Metabolites identified by spectral matching in pooled tissues of Calystegia hederacea

Calystegia hederacea is a perennial twining vine in the morning glory family (Convolvulaceae). Several of its tissues were combined and analysed by liquid chromatography with tandem mass spectrometry. Compounds were named by matching their fragment spectra to reference libraries, so the list consists of library-matched molecules.

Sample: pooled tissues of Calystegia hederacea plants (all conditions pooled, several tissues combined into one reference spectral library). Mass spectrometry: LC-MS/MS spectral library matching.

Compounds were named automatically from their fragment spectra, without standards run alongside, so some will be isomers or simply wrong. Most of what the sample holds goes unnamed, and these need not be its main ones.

* 3'-AMP
* 3-O-Feruloylquinic acid
* 4-Oxododecanedioic acid
* 5'-Methylthioadenosine
* Azelaic acid
* Caffeoylquinic acid
* Choline
* Citric acid
* Feruloyltyramine
* FMN
* Glutamic acid
* Isofraxidin
* Jasmonic acid
* Loliolide
* Malic acid
* N-Acetylphenylalanine
* N-Acetyltryptophan
* N-Feruloyl-3-methoxytyramine
* N-Formylkynurenine
* N6-Succinyladenosine
* N6-Threonylcarbamoyladenosine
* Nicotinamide riboside
* Pantothenic acid
* Phenylalanine
* Phosphocholine
* Riboflavin
* Thr-Phe
* Threonic acid
* Tryptophan

Many of the matches are phenylpropanoid products: caffeoyl- and feruloylquinic acids, the hydroxycinnamic acid amides feruloyltyramine and N-feruloyl-3-methoxytyramine, and the coumarin isofraxidin. The plant hormone jasmonic acid and loliolide, a breakdown product of carotenoids, were also matched. Because the tissues were pooled, none of these compounds can be assigned to a particular organ.